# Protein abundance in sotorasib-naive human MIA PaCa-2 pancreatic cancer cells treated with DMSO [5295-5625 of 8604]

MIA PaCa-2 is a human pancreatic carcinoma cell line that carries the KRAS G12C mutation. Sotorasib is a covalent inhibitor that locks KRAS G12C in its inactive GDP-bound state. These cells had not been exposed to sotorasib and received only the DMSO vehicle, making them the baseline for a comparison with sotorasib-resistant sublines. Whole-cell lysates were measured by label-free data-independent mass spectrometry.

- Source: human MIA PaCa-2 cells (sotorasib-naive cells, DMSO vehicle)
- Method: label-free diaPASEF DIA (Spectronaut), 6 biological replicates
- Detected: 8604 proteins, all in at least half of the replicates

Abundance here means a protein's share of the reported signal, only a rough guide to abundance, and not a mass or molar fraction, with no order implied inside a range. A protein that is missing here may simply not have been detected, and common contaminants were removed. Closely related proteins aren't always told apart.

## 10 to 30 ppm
- ADO (2-aminoethanethiol dioxygenase)
- APBA3 (Amyloid-beta A4 precursor protein-binding family A member 3)
- ARHGAP27 (Rho GTPase-activating protein 27)
- ATPAF2 (ATP synthase mitochondrial F1 complex assembly factor 2)
- BSDC1 (BSD domain-containing protein 1)
- CHD7 (Chromodomain-helicase-DNA-binding protein 7)
- CYP2S1 (Cytochrome P450 2S1)
- DTL (Denticleless protein homolog)
- FN3K (Fructosamine-3-kinase)
- HAUS4 (HAUS augmin-like complex subunit 4)
- HAUS7 (HAUS augmin-like complex subunit 7)
- KLHL21 (Kelch-like protein 21)
- LAMB1 (Laminin subunit beta-1)
- MASTL (Serine/threonine-protein kinase greatwall)
- MBP (Myelin basic protein)
- MED9 (Mediator of RNA polymerase II transcription subunit 9)
- METTL8 (tRNA N(3)-methylcytidine methyltransferase)
- MTERF1 (Transcription termination factor 1, mitochondrial)
- NBEAL1 (Neurobeachin-like protein 1)
- NUDT4 (Diphosphoinositol polyphosphate phosphohydrolase 2)
- ORAI1 (Calcium release-activated calcium channel protein 1)
- OTULIN (Ubiquitin thioesterase otulin)
- PHACTR4 (Phosphatase and actin regulator 4)
- RAD51AP1 (RAD51-associated protein 1)
- RANGRF (Ran guanine nucleotide release factor)
- RUFY2 (RUN and FYVE domain-containing protein 2)
- SCOC (Short coiled-coil protein)
- SLC49A4 (Solute carrier family 49 member 4)
- TMEM59 (Transmembrane protein 59)
- TPGS1 (Tubulin polyglutamylase complex subunit 1)
- VAMP5 (Vesicle-associated membrane protein 5)

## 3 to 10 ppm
- AAMDC (Mth938 domain-containing protein)
- ABHD17B (Alpha/beta hydrolase domain-containing protein 17B)
- ACD (Adrenocortical dysplasia protein homolog)
- ACOT11 (Acyl-coenzyme A thioesterase 11)
- ACTR8 (Actin-related protein 8)
- ADAM15 (Disintegrin and metalloproteinase domain-containing protein 15)
- AGRN (Agrin)
- AKAP9 (A-kinase anchor protein 9)
- ALG13 (ALG13 UDP-N-acetylglucosaminyltransferase subunit)
- AMOTL2 (Angiomotin-like protein 2)
- ANAPC16 (Anaphase-promoting complex subunit 16)
- ANKRD39 (Ankyrin repeat domain-containing protein 39)
- AP4M1 (AP-4 complex subunit mu-1)
- APOL2 (Apolipoprotein L2)
- APTX (Aprataxin)
- ARFRP1 (ADP-ribosylation factor-related protein 1)
- ARHGEF40 (Rho guanine nucleotide exchange factor 40)
- ARID4B (AT-rich interactive domain-containing protein 4B)
- ARIH1 (E3 ubiquitin-protein ligase ARIH1)
- ARMH3 (Armadillo-like helical domain-containing protein 3)
- ATE1 (Arginyl-tRNA--protein transferase 1)
- ATP6V1F (V-type proton ATPase subunit F)
- ATP8B1 (Phospholipid-transporting ATPase IC)
- ATXN1L (Ataxin-1-like)
- BAD (Bcl2-associated agonist of cell death)
- BCAS3 (BCAS3 microtubule associated cell migration factor)
- BECN1 (Beclin-1)
- BET1L (BET1-like protein)
- BLTP1 (Bridge-like lipid transfer protein family member 1)
- BRAF (non-specific serine/threonine protein kinase)
- C2CD2L (Phospholipid transfer protein C2CD2L)
- C7orf25 (UPF0415 protein C7orf25)
- CAMKK2 (Calcium/calmodulin-dependent protein kinase kinase 2)
- CAMLG (Guided entry of tail-anchored proteins factor CAMLG)
- CCDC43 (Coiled-coil domain-containing protein 43)
- CCDC9 (Coiled-coil domain-containing protein 9)
- CCNT1 (Cyclin-T1)
- CDC45 (Cell division control protein 45 homolog)
- CEMIP2 (Cell surface hyaluronidase CEMIP2)
- CENPI (Centromere protein I)
- CEP131 (Centrosomal protein of 131 kDa)
- CEP250 (Centrosome-associated protein CEP250)
- CEP76 (Centrosomal protein of 76 kDa)
- CEP97 (Centrosomal protein of 97 kDa)
- CGGBP1 (CGG triplet repeat-binding protein 1)
- CKB (Creatine kinase B-type)
- CLDN1 (Claudin-1)
- CLEC2B (C-type lectin domain family 2 member B)
- CLMN (Calmin)
- CLN5 (Bis(monoacylglycero)phosphate synthase CLN5)
- CNNM4 (Metal transporter CNNM4)
- COA7 (Cytochrome c oxidase assembly factor 7)
- COL18A1 (Collagen alpha-1(XVIII) chain)
- COL2A1 (Collagen alpha-1(II) chain)
- COL4A2 (Collagen alpha-2(IV) chain)
- COMTD1 (Catechol O-methyltransferase domain-containing protein 1)
- COX18 (Cytochrome c oxidase assembly protein COX18, mitochondrial)
- CPNE8 (Copine-8)
- CPPED1 (Serine/threonine-protein phosphatase CPPED1)
- CREG1 (Protein CREG1)
- CST3 (Cystatin-C)
- CXXC1 (CXXC-type zinc finger protein 1)
- CYP4F2 (Cytochrome P450 4F2)
- CYP51A1 (Lanosterol 14-alpha demethylase)
- DAG1 (Dystroglycan 1)
- DHX32 (Putative pre-mRNA-splicing factor ATP-dependent RNA helicase DHX32)
- DLGAP4 (Disks large-associated protein 4)
- DMXL1 (DmX-like protein 1)
- DNAH1 (Dynein axonemal heavy chain 1)
- DNAJC17 (DnaJ homolog subfamily C member 17)
- DOCK1 (Dedicator of cytokinesis protein 1)
- DOCK9 (Dedicator of cytokinesis protein 9)
- DOP1B (Protein DOP1B)
- DUS1L (tRNA-dihydrouridine(16/17) synthase [NAD(P)(+)]-like)
- E2F4 (Transcription factor E2F4)
- EFNB1 (Ephrin-B1)
- EGLN1 (Egl nine homolog 1)
- EIF1B (Eukaryotic translation initiation factor 1b)
- EIF2AK4 (eIF-2-alpha kinase GCN2)
- ELP4 (Elongator complex protein 4)
- ENGASE (Cytosolic endo-beta-N-acetylglucosaminidase)
- ENOSF1 (Mitochondrial enolase superfamily member 1)
- EPHB3 (Ephrin type-B receptor 3)
- EPN3 (Epsin-3)
- ERCC5 (DNA excision repair protein ERCC-5)
- FAM32A (Protein FAM32A)
- FANCB (Fanconi anemia group B protein)
- FBXL12 (F-box/LRR-repeat protein 12)
- FBXO38 (F-box only protein 38)
- FBXO42 (F-box only protein 42)
- FIG4 (Polyphosphoinositide phosphatase)
- FNBP1L (Formin-binding protein 1-like)
- FOCAD (Focadhesin)
- FOXRED2 (FAD-dependent oxidoreductase domain-containing protein 2)
- FRA10AC1 (Protein FRA10AC1)
- FRMD8 (FERM domain-containing protein 8)
- FSAF1 (40S small subunit processome assembly factor 1)
- GABARAP (Gamma-aminobutyric acid receptor-associated protein)
- GBA2 (Non-lysosomal glucosylceramidase)
- GCC1 (GRIP and coiled-coil domain-containing protein 1)
- GCNT2 (N-acetyllactosaminide beta-1,6-N-acetylglucosaminyl-transferase)
- GEMIN8 (Gem-associated protein 8)
- GFOD2 (Glucose-fructose oxidoreductase domain-containing protein 2)
- GGA2 (ADP-ribosylation factor-binding protein GGA2)
- GGT1 (Glutathione hydrolase 1 proenzyme)
- GIT2 (ARF GTPase-activating protein GIT2)
- GK5 (Glycerol kinase 5)
- GOLGA1 (Golgin subfamily A member 1)
- GSDMA (Gasdermin-A)
- GSKIP (GSK3B-interacting protein)
- GTPBP8 (GTP-binding protein 8)
- HAUS6 (HAUS augmin-like complex subunit 6)
- HDAC8 (Histone deacetylase 8)
- HEATR5B (HEAT repeat-containing protein 5B)
- HECTD4 (HECT domain E3 ubiquitin protein ligase 4)
- HUS1 (Checkpoint protein HUS1)
- IFRD1 (Interferon-related developmental regulator 1)
- IFT122 (Intraflagellar transport protein 122 homolog)
- IGF2BP1 (Insulin-like growth factor 2 mRNA-binding protein 1)
- IL18 (Interleukin-18)
- INPP5K (Inositol polyphosphate 5-phosphatase K)
- IQCA1 (Dynein regulatory complex protein 11)
- ITGB1BP1 (Integrin beta-1-binding protein 1)
- ITPK1 (Inositol-tetrakisphosphate 1-kinase)
- ITSN2 (Intersectin-2)
- JAK1 (Tyrosine-protein kinase JAK1)
- JUN (Transcription factor Jun)
- KBTBD2 (Kelch repeat and BTB domain-containing protein 2)
- KCTD18 (BTB/POZ domain-containing protein KCTD18)
- KCTD2 (BTB/POZ domain-containing protein KCTD2)
- KIF14 (Kinesin-like protein KIF14)
- KIF18B (Kinesin-like protein KIF18B)
- KLHDC10 (Kelch domain-containing protein 10)
- KPNA5 (Importin subunit alpha)
- L3HYPDH (Trans-3-hydroxy-L-proline dehydratase)
- L3MBTL2 (Lethal(3)malignant brain tumor-like protein 2)
- LACTB2 (Endoribonuclease LACTB2)
- LCMT1 (Leucine carboxyl methyltransferase 1)
- LFNG (Beta-1,3-N-acetylglucosaminyltransferase lunatic fringe)
- LIG4 (DNA ligase 4)
- LPIN1 (Phosphatidate phosphatase LPIN1)
- LRIG1 (Leucine-rich repeats and immunoglobulin-like domains protein 1)
- LRP1 (Prolow-density lipoprotein receptor-related protein 1)
- LRR1 (Leucine-rich repeat protein 1)
- LRRC58 (Leucine-rich repeat-containing protein 58)
- LRRC8D (Volume-regulated anion channel subunit LRRC8D)
- LUZP1 (Leucine zipper protein 1)
- MADD (MAP kinase-activating death domain protein)
- MAPK13 (Mitogen-activated protein kinase 13)
- MAPKAPK2 (MAP kinase-activated protein kinase 2)
- MBD1 (Methyl-CpG-binding domain protein 1)
- MED21 (Mediator of RNA polymerase II transcription subunit 21)
- MED8 (Mediator of RNA polymerase II transcription subunit 8)
- MFSD8 (Major facilitator superfamily domain-containing protein 8)
- MGA (MAX dimerization protein MGA)
- MIEF1 (Mitochondrial dynamics protein MIEF1)
- MLPH (Melanophilin)
- MLYCD (Malonyl-CoA decarboxylase, mitochondrial)
- MMADHC (Cobalamin trafficking protein CblD)
- MTIF3 (Translation initiation factor IF-3, mitochondrial)
- MTMR14 (Phosphatidylinositol-3,5-bisphosphate 3-phosphatase MTMR14)
- MYCBP2 (RCR-type E3 ubiquitin transferase)
- MYO1A (Unconventional myosin-Ia)
- NADSYN1 (Glutamine-dependent NAD(+) synthetase)
- NAGA (Alpha-N-acetylgalactosaminidase)
- NAPRT (Nicotinate phosphoribosyltransferase)
- NCOA4 (Nuclear receptor coactivator 4)
- NDRG1 (Protein NDRG1)
- NDUFA7 (NADH dehydrogenase [ubiquinone] 1 alpha subcomplex subunit 7)
- NHEJ1 (Non-homologous end joining factor 1)
- NKIRAS2 (NF-kappa-B inhibitor-interacting Ras-like protein 2)
- NSL1 (Kinetochore-associated protein NSL1 homolog)
- NSMAF (Protein FAN)
- NT5C3B (7-methylguanosine phosphate-specific 5'-nucleotidase)
- NTHL1 (Endonuclease III-like protein 1)
- NXN (Nucleoredoxin)
- OARD1 (ADP-ribose glycohydrolase OARD1)
- OAS3 (2'-5'-oligoadenylate synthase 3)
- OSBPL10 (Oxysterol-binding protein-related protein 10)
- PADI2 (Protein-arginine deiminase type-2)
- PAQR4 (Progestin and adipoQ receptor family member 4)
- PATJ (InaD-like protein)
- PCIF1 (mRNA (2'-O-methyladenosine-N(6)-)-methyltransferase)
- PCYOX1L (Prenylcysteine oxidase 1-like)
- PDK1 ([Pyruvate dehydrogenase (acetyl-transferring)] kinase isozyme 1, mitochondrial)
- PDPK1 (3-phosphoinositide-dependent protein kinase 1)
- PDZD8 (PDZ domain-containing protein 8)
- PEA15 (Astrocytic phosphoprotein PEA-15)
- PHLDB1 (Pleckstrin homology-like domain family B member 1)
- PHYH (phytanoyl-CoA dioxygenase)
- PI4K2B (Phosphatidylinositol 4-kinase type 2-beta)
- PI4KB (Phosphatidylinositol 4-kinase beta)
- PIGX (GPI alpha-1,4-mannosyltransferase I, stabilizing subunit)
- PIKFYVE (1-phosphatidylinositol 3-phosphate 5-kinase)
- PIP4P2 (Type 2 phosphatidylinositol 4,5-bisphosphate 4-phosphatase)
- PIR (Pirin)
- PMS2P11 (Putative postmeiotic segregation increased 2-like protein 11)
- POLR1H (DNA-directed RNA polymerase I subunit RPA12)
- POLR3E (DNA-directed RNA polymerase III subunit RPC5)
- PPARGC1B (Peroxisome proliferator-activated receptor gamma coactivator 1-beta)
- PPL (Periplakin)
- PPP1R11 (E3 ubiquitin-protein ligase PPP1R11)
- PPP2R2D (Serine/threonine-protein phosphatase 2A 55 kDa regulatory subunit B delta isoform)
- PRAME (Melanoma antigen preferentially expressed in tumors)
- PRPF18 (Pre-mRNA-splicing factor 18)
- PRRC2B (Protein PRRC2B)
- PRXL2B (Prostamide/prostaglandin F synthase)
- PTGFRN (Prostaglandin F2 receptor negative regulator)
- PTRH1 (Peptidyl-tRNA hydrolase)
- PYCARD (Apoptosis-associated speck-like protein containing a CARD)
- RAB6B (Ras-related protein Rab-6B)
- RABGAP1L (RAB GTPase activating protein 1 like)
- RASA2 (Ras GTPase-activating protein 2)
- RBBP9 (Serine hydrolase RBBP9)
- RBM38 (RNA-binding protein 38)
- RBMXL1 (RNA binding motif protein, X-linked-like-1)
- RMC1 (Regulator of MON1-CCZ1 complex)
- RNF169 (E3 ubiquitin-protein ligase RNF169)
- RNF185 (E3 ubiquitin-protein ligase RNF185)
- RNF34 (E3 ubiquitin-protein ligase RNF34)
- RPGR (X-linked retinitis pigmentosa GTPase regulator)
- RRAGA (Ras-related GTP-binding protein A)
- SAP30 (Histone deacetylase complex subunit SAP30)
- SEC11C (Signal peptidase complex catalytic subunit SEC11C)
- SENP1 (Sentrin-specific protease 1)
- SFXN2 (Sideroflexin-2)
- SGPP1 (Sphingosine-1-phosphate phosphatase 1)
- SHKBP1 (SH3KBP1-binding protein 1)
- SKA3 (Spindle and kinetochore-associated protein 3)
- SLC25A25 (Mitochondrial adenyl nucleotide antiporter SLC25A25)
- SLC25A26 (Mitochondrial S-adenosylmethionine carrier protein)
- SLC25A44 (Solute carrier family 25 member 44)
- SLC25A46 (Mitochondrial outer membrane protein SLC25A46)
- SLC27A2 (Long-chain fatty acid transport protein 2)
- SLC38A3 (Sodium-coupled neutral amino acid transporter 3)
- SLC41A3 (Solute carrier family 41 member 3)
- SLC44A1 (Choline transporter-like protein 1)
- SLIT1 (Slit homolog 1 protein)
- SLX4 (Structure-specific endonuclease subunit SLX4)
- SMAD3 (Mothers against decapentaplegic homolog 3)
- SMARCAD1 (SWI/SNF-related matrix-associated actin-dependent regulator of chromatin subfamily A containing DEAD/H box 1)
- SMG7 (Nonsense-mediated mRNA decay factor SMG7)
- SNAPIN (SNARE-associated protein Snapin)
- SPA17 (Sperm surface protein Sp17)
- STAT5B (Signal transducer and activator of transcription 5B)
- SUPT3H (Transcription initiation protein SPT3 homolog)
- SUPT7L (STAGA complex 65 subunit gamma)
- SYF2 (Pre-mRNA-splicing factor SYF2)
- SYT1 (Synaptotagmin-1)
- TADA3 (Transcriptional adapter 3)
- TAF1C (TATA box-binding protein-associated factor RNA polymerase I subunit C)
- TBC1D17 (TBC1 domain family member 17)
- TBPL1 (TATA box-binding protein-like 1)
- TDRD3 (Tudor domain-containing protein 3)
- THAP12 (52 kDa repressor of the inhibitor of the protein kinase)
- THAP4 (Peroxynitrite isomerase THAP4)
- TIMELESS (Protein timeless homolog)
- TLE5 (TLE family member 5)
- TMEM120A (Transmembrane protein 120A)
- TMEM127 (Transmembrane protein 127)
- TMEM164 (Transmembrane protein 164)
- TMEM63A (Mechanosensitive cation channel TMEM63A)
- TMUB2 (Transmembrane and ubiquitin-like domain-containing protein 2)
- TP63 (Tumor protein 63)
- TRAPPC12 (Trafficking protein particle complex subunit 12)
- TRIP4 (Activating signal cointegrator 1)
- TRMT61B (tRNA (adenine(58)-N(1))-methyltransferase, mitochondrial)
- TRPT1 (tRNA 2'-phosphotransferase 1)
- TSEN54 (tRNA-splicing endonuclease subunit Sen54)
- TULP3 (Tubby-related protein 3)
- TXNDC16 (Thioredoxin domain-containing protein 16)
- U3KQP1 (Asparagine synthetase domain-containing protein 1)
- UBE2J2 (Ubiquitin-conjugating enzyme E2 J2)
- UBE2R2 (Ubiquitin-conjugating enzyme E2 R2)
- UBL7 (Ubiquitin-like protein 7)
- UBQLN2 (Ubiquilin-2)
- UGT1A6 (UDP-glucuronosyltransferase 1A6)
- UPP1 (Uridine phosphorylase 1)
- UQCC6 (Ubiquinol-cytochrome c reductase complex assembly factor 6)
- USP4 (Ubiquitin carboxyl-terminal hydrolase 4)
- VILL (Villin-like protein)
- VMA22 (Vacuolar ATPase assembly protein VMA22)
- WASHC2A (WASH complex subunit 2A)
- WDR45 (WD repeat domain phosphoinositide-interacting protein 4)
- XYLB (Xylulose kinase)
- ZBED1 (E3 SUMO-protein ligase ZBED1)
- ZBTB21 (Zinc finger and BTB domain-containing protein 21)
- ZBTB8OS (Protein archease)
- ZCCHC17 (Zinc finger CCHC domain-containing protein 17)
- ZDHHC3 (Palmitoyltransferase ZDHHC3)
- ZFC3H1 (Zinc finger C3H1 domain-containing protein)
- ZGPAT (Zinc finger CCCH-type with G patch domain-containing protein)
- ZNF185 (Zinc finger protein 185)
- ZNF281 (Zinc finger protein 281)
- ZNF346 (Zinc finger protein 346)
- ZNF354A (Zinc finger protein 354A)
- ZNF644 (Zinc finger protein 644)
- ZNFX1 (NFX1-type zinc finger-containing protein 1)
- ZNG1A (Zinc-regulated GTPase metalloprotein activator 1A)
- ZYG11B (Protein zyg-11 homolog B)